# Wdcp WD repeat and coiled-coil-containing protein, Mus musculus

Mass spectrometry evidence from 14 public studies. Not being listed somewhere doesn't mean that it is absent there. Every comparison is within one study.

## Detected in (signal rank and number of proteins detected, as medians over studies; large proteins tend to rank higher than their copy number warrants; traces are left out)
- lung	#4900 of 8800 (2 studies, 4600 to 5300)
- hippocampus	#5400 of 8400 (1 study)
- cortical neurons	#5600 of 8600 (1 study)
- MIN6 cells	#5700 of 8300 (1 study)
- striatum	#5900 of 8800 (1 study)
- brain	#6500 of 9900 (1 study)

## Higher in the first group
- Ctu1 knockout vs control, both with 50 nM rapamycin — mouse EPP2 pancreatic cancer cells with doxycycline-induced Cas9 — 1.6-fold (n=5)
- 450 mOsm/l medium vs 350 mOsm/l control, both at 37 °C — quiescent primary lung fibroblasts from mice, grown to confluence in culture — 1.4-fold (n=2)
- proximal tubule megalin deletion vs Cre-negative control, before cardiac arrest and CPR — 24 h urine collections from adult LRP2(fl/fl);apoE-Cre mice — 41-fold (n=2)

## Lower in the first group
- low arginine vs normal arginine medium, both with DMSO — mouse MBEC4 brain microvascular endothelial cells — 1.8-fold (n=3)
- low arginine vs normal arginine medium, both with GCN2iB — mouse MBEC4 brain microvascular endothelial cells — 1.5-fold (n=3)

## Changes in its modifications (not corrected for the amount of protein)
- S460 phosphorylation (Q6NV72): 4OHT induction of cRAF-ErT2 (2 h) vs non-induced, both with DMSO — Erk1-knockout, Erk2-null mouse embryonic stem cells expressing analogue-sensitive Erk2 Q103A and inducible cRAF-ErT2 — 1.5-fold higher (n=3)
- S535 phosphorylation (Q6NV72): JAK2 V617F vs wild-type JAK2, both untreated — mouse Ba/F3 pro-B cells expressing JAK2 — 1.6-fold lower (n=4)
- S535 phosphorylation (Q6NV72): Fgfr2 lacking exon 18 overexpression vs GFP — mouse NMuMG mammary epithelial cells stably expressing the indicated construct — 1.5-fold higher (n=4)